## SLIT2 (Slit guidance ligand 2) in Equus caballus

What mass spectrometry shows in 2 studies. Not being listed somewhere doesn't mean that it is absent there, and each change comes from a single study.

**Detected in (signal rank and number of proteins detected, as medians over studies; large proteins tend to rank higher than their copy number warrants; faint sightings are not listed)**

- myofibroblasts: no. 2000 of 3200 (1 study)
- common digital extensor tendon: no. 2600 of 3800 (1 study)

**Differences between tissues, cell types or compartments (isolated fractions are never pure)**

- Equus caballus | superficial digital flexor tendon vs common digital extensor tendon | 2.3-fold lower (n=19)